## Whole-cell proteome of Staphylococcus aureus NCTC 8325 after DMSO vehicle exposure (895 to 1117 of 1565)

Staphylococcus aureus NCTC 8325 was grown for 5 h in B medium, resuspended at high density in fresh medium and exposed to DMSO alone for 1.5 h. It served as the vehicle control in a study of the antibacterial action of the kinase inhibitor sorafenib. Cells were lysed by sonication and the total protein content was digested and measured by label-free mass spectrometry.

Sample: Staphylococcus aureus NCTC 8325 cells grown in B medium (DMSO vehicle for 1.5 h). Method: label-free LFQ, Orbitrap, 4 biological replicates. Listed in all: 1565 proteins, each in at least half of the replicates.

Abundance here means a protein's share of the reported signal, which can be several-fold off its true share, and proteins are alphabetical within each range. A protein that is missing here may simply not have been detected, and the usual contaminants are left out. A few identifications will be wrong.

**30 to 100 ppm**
gene name	name
addB	ATP-dependent helicase/deoxyribonuclease subunit B
arcC2	Carbamate kinase 2
aroB	3-dehydroquinate synthase
carA	Carbamoyl-phosphate synthase small chain
clfA	Clumping factor A
coaD	Phosphopantetheine adenylyltransferase
copA	Copper-exporting P-type ATPase
dacA	Diadenylate cyclase
dnaB	Replicative helicase loading/DNA remodeling protein DnaB
emp	Extracellular matrix protein-binding protein emp
essB	Type VII secretion system protein EssB
glcT	Protein GlcT
graR	Response regulator protein GraR
hptR	Transcriptional regulatory protein HptR
icaR	Biofilm operon icaADBC HTH-type negative transcriptional regulator IcaR
lacG	6-phospho-beta-galactosidase
lexA	LexA repressor
lgt	Phosphatidylglycerol--prolipoprotein diacylglyceryl transferase
lytH	Probable cell wall amidase LytH
mazF	Endoribonuclease MazF
mecA	Adapter protein MecA
metE	5-methyltetrahydropteroyltriglutamate--homocysteine methyltransferase
mgt	Monofunctional glycosyltransferase
moaA	GTP 3',8-cyclase
mobA	Probable molybdenum cofactor guanylyltransferase
mprF	Phosphatidylglycerol lysyltransferase
mraZ	Transcriptional regulator MraZ
mrnC	Mini-ribonuclease 3
nadK	NAD kinase
nfrA	NADPH-dependent oxidoreductase
nnrD	ADP-dependent (S)-NAD(P)H-hydrate dehydratase
nreC	Oxygen regulatory protein NreC
perR	Peroxide-responsive repressor PerR
prmA	Ribosomal protein L11 methyltransferase
pth	Peptidyl-tRNA hydrolase
putP	Sodium/proline symporter
pxpA	5-oxoprolinase subunit A
pyrB	Aspartate carbamoyltransferase catalytic subunit
pyrE	Orotate phosphoribosyltransferase
pyrF	Orotidine 5'-phosphate decarboxylase
queE	7-carboxy-7-deazaguanine synthase
queH	Epoxyqueuosine reductase QueH
rbsD	D-ribose pyranase
ribH	6,7-dimethyl-8-ribityllumazine synthase
rnhC	Ribonuclease HIII
rnz	Ribonuclease Z
rplT	Large ribosomal subunit protein bL20
rpsO	Small ribosomal subunit protein uS15
rqcP	RQC P-site tRNA stabilizing factor
rsmI	Ribosomal RNA small subunit methyltransferase I
SAOUHSC_00022	Regulatory protein YycH domain-containing protein
SAOUHSC_00025	Gram-positive cocci surface proteins LPxTG domain-containing protein
SAOUHSC_00039	tRNA-dihydrouridine synthase
SAOUHSC_00044	HTH lysR-type domain-containing protein
SAOUHSC_00060	PhoU domain-containing protein
SAOUHSC_00085	Uncharacterized protein
SAOUHSC_00094	Uncharacterized protein SAOUHSC_00094
SAOUHSC_00096	Transcriptional regulator, GntR family, putative
SAOUHSC_00122	Capsular polysaccharide biosynthesis protein Cap5I, putative
SAOUHSC_00160	MurR/RpiR family transcriptional regulator
SAOUHSC_00164	Sce7725 family protein
SAOUHSC_00175	Multiple sugar-binding transport ATP-binding protein, putative
SAOUHSC_00176	Maltodextrin-binding protein
SAOUHSC_00180	Gfo/Idh/MocA family oxidoreductase
SAOUHSC_00211	Inosine/uridine-preferring nucleoside hydrolase domain-containing protein
SAOUHSC_00236	6-phospho-beta-glucosidase, putative
SAOUHSC_00244	Uncharacterized protein
SAOUHSC_00309	3-beta hydroxysteroid dehydrogenase/isomerase domain-containing protein
SAOUHSC_00319	Luciferase-like domain-containing protein
SAOUHSC_00337	Cyclase family protein
SAOUHSC_00382	NAD(P)-binding domain-containing protein
SAOUHSC_00398	Restriction modification system specificity subunit, putative
SAOUHSC_00422	Trans-sulfuration enzyme family protein, putative
SAOUHSC_00428	Uncharacterized protein
SAOUHSC_00439	Trehalose operon repressor
SAOUHSC_00455	PSP1 C-terminal domain-containing protein
SAOUHSC_00468	RidA family protein
SAOUHSC_00482	Septum formation initiator family protein
SAOUHSC_00490	7,8-dihydroneopterin aldolase
SAOUHSC_00491	2-amino-4-hydroxy-6-hydroxymethyldihydropteridine diphosphokinase
SAOUHSC_00507	DNA repair protein radA
SAOUHSC_00508	TRAM domain-containing protein
SAOUHSC_00510	Serine acetyltransferase
SAOUHSC_00523	Methyltransferase small domain-containing protein
SAOUHSC_00531	Peptidase M20 dimerisation domain-containing protein
SAOUHSC_00539	Deoxynucleoside kinase domain-containing protein
SAOUHSC_00540	Deoxynucleoside kinase domain-containing protein
SAOUHSC_00578	diphosphomevalonate decarboxylase
SAOUHSC_00581	FAD-containing oxidoreductase
SAOUHSC_00606	HD domain-containing protein
SAOUHSC_00615	Haloacid dehalogenase-like hydrolase, putative
SAOUHSC_00637	ABC transporter domain-containing protein
SAOUHSC_00642	Transport permease protein
SAOUHSC_00646	Penicillin-binding protein 4, putative
SAOUHSC_00652	Iron compound ABC transporter, ATP-binding protein
SAOUHSC_00688	Cytokinin riboside 5'-monophosphate phosphoribohydrolase
SAOUHSC_00699	Deoxyribodipyrimidine photolyase, putative
SAOUHSC_00705	Cys-tRNA(Pro)/Cys-tRNA(Cys) deacylase
SAOUHSC_00707	Tagatose-6-phosphate kinase
SAOUHSC_00711	HlyC/CorC family transporter
SAOUHSC_00726	Carboxyltransferase domain-containing protein
SAOUHSC_00732	Probable ergothioneine transporter EgtUBC
SAOUHSC_00760	Uncharacterized membrane protein SAOUHSC_00760
SAOUHSC_00763	YigZ family protein
SAOUHSC_00771	Peptide chain release factor 2
SAOUHSC_00774	HD domain-containing protein
SAOUHSC_00833	Nitroreductase domain-containing protein
SAOUHSC_00841	Thioredoxin domain-containing protein
SAOUHSC_00860	5-nucleotidase family protein
SAOUHSC_00874	Disulfide oxidoreductase
SAOUHSC_00877	Core domain-containing protein
SAOUHSC_00880	Na+/H+ antiporter family protein
SAOUHSC_00881	Thioesterase domain-containing protein
SAOUHSC_00890	Kinase
SAOUHSC_00892	S1 motif domain-containing protein
SAOUHSC_00927	Oligopeptide ABC transporter, substrate-binding protein, putative
SAOUHSC_00940	CYTH domain-containing protein
SAOUHSC_00979	N-acetyltransferase domain-containing protein
SAOUHSC_00982	isochorismate synthase
SAOUHSC_00997	Uncharacterized protein SAOUHSC_00997
SAOUHSC_01031	Cytochrome d ubiquinol oxidase, subunit I, putative
SAOUHSC_01034	TrkA family potassium uptake protein
SAOUHSC_01044	UPF0223 protein SAOUHSC_01044
SAOUHSC_01049	Spermidine/putrescine ABC transporter, spermidine/putrescine-binding protein, putative
SAOUHSC_01050	DUF4064 domain-containing protein
SAOUHSC_01074	Uncharacterized protein
SAOUHSC_01190	Thiamine diphosphokinase
SAOUHSC_01258	DUF3388 domain-containing protein
SAOUHSC_01267	2-oxoacid:ferredoxin oxidoreductase subunit beta
SAOUHSC_01279	Hydrolase, alpha/beta fold family domain protein
SAOUHSC_01284	Aminotransferase class I/II-fold pyridoxal phosphate-dependent enzyme
SAOUHSC_01290	DNA-binding protein
SAOUHSC_01310	Cardiolipin synthase
SAOUHSC_01316	Thermonuclease
SAOUHSC_01320	Homoserine dehydrogenase
SAOUHSC_01348	Thioesterase domain-containing protein
SAOUHSC_01450	Amino acid permease
SAOUHSC_01468	YpoC-like domain-containing protein
SAOUHSC_01475	N-acetyl-alpha-D-glucosaminyl L-malate synthase BshA
SAOUHSC_01476	NTP pyrophosphohydrolase MazG-like domain-containing protein
SAOUHSC_01480	Uncharacterized protein
SAOUHSC_01618	Farnesyl diphosphate synthase
SAOUHSC_01657	ABC transporter, putative
SAOUHSC_01660	Putative GTP cyclohydrolase 1 type 2
SAOUHSC_01675	Iron transporter
SAOUHSC_01680	Ribosomal RNA small subunit methyltransferase E
SAOUHSC_01701	YqeG family HAD IIIA-type phosphatase
SAOUHSC_01709	Acetyl-CoA carboxylase, biotin carboxylase, putative
SAOUHSC_01711	Carboxyltransferase domain-containing protein
SAOUHSC_01712	Carboxyltransferase domain-containing protein
SAOUHSC_01728	Luciferase-like domain-containing protein
SAOUHSC_01744	Single-stranded-DNA-specific exonuclease RecJ
SAOUHSC_01768	DNA-3-methyladenine glycosylase I
SAOUHSC_01813	CBS domain-containing protein
SAOUHSC_01836	PTS glucose transporter subunit IIBC
SAOUHSC_01872	NAD(P)/FAD-dependent oxidoreductase
SAOUHSC_01958	Serine hydrolase family protein
SAOUHSC_01966	Multidrug ABC transporter ATP-binding protein
SAOUHSC_02004	Nucleoside triphosphate/diphosphate phosphatase
SAOUHSC_02009	ABC transporter domain-containing protein
SAOUHSC_02010	Uncharacterized protein
SAOUHSC_02028	PhiETA ORF57-like protein
SAOUHSC_02029	Phi ETA orf 56-like protein
SAOUHSC_02085	Conserved hypothetical phage protein
SAOUHSC_02096	YtxH domain-containing protein
SAOUHSC_02146	Peptidase C45 hydrolase domain-containing protein
SAOUHSC_02246	Fe/B12 periplasmic-binding domain-containing protein
SAOUHSC_02259	CN hydrolase domain-containing protein
SAOUHSC_02276	MutS domain V protein
SAOUHSC_02279	Gcp-like domain-containing protein
SAOUHSC_02323	Cardiolipin synthase
SAOUHSC_02357	Threonylcarbamoyl-AMP synthase
SAOUHSC_02364	HTH hxlR-type domain-containing protein
SAOUHSC_02367	DUF2529 domain-containing protein
SAOUHSC_02370	N-acetyltransferase domain-containing protein
SAOUHSC_02387	NAD(P)-binding domain-containing protein
SAOUHSC_02393	SAP domain-containing protein
SAOUHSC_02445	Zinc-type alcohol dehydrogenase-like protein
SAOUHSC_02448	Alpha/beta hydrolase
SAOUHSC_02523	DNA repair/chromosome segregation ATPase
SAOUHSC_02529	Glyoxalase-like domain-containing protein
SAOUHSC_02589	MurR/RpiR family transcriptional regulator
SAOUHSC_02608	HTH lysR-type domain-containing protein
SAOUHSC_02614	Aldose 1-epimerase
SAOUHSC_02618	ABC-2 type transporter transmembrane domain-containing protein
SAOUHSC_02620	DUF805 domain-containing protein
SAOUHSC_02626	Uncharacterized protein
SAOUHSC_02649	CDP-glycerol glycerophosphotransferase family protein
SAOUHSC_02651	N-acetyltransferase domain-containing protein
SAOUHSC_02664	Transcriptional regulator, putative
SAOUHSC_02686	N-acetyltransferase domain-containing protein
SAOUHSC_02694	Thioredoxin-like fold domain-containing protein
SAOUHSC_02739	2-dehydropantoate 2-reductase
SAOUHSC_02747	YdhG-like domain-containing protein
SAOUHSC_02757	Antitoxin
SAOUHSC_02774	Alkyl hydroperoxide reductase AhpD
SAOUHSC_02789	Uncharacterized lipoprotein SAOUHSC_02789
SAOUHSC_02811	RelA/SpoT domain-containing protein
SAOUHSC_02866	SSD domain-containing protein
SAOUHSC_02871	Acetyltransferase
SAOUHSC_02886	N-acetyltransferase domain-containing protein
SAOUHSC_02895	NmrA-like domain-containing protein
SAOUHSC_02899	Amidohydrolase-related domain-containing protein
SAOUHSC_02910	Uncharacterized protein
SAOUHSC_02921	Alpha-acetolactate decarboxylase
SAOUHSC_02947	Sulfite reductase
SAOUHSC_02961	HTH marR-type domain-containing protein
SAOUHSC_03030	Sodium, sulfate symporter, putative
SAOUHSC_03049	ParB-like N-terminal domain-containing protein
sarS	HTH-type transcriptional regulator SarS
spx	Global transcriptional regulator Spx
tagX	Putative glycosyltransferase TagX
tarA	N-acetylglucosaminyldiphosphoundecaprenol N-acetyl-beta-D-mannosaminyltransferase
tarD	Glycerol-3-phosphate cytidylyltransferase
tarI'	Ribitol-5-phosphate cytidylyltransferase 2
tcaA	Membrane-associated protein TcaA
tenA	Aminopyrimidine aminohydrolase
thiM	Hydroxyethylthiazole kinase
tmk	Thymidylate kinase
trmD	tRNA (guanine-N(1)-)-methyltransferase
tsaD	tRNA N6-adenosine threonylcarbamoyltransferase
ugtP	Processive diacylglycerol beta-glucosyltransferase
whiA	Probable cell division protein WhiA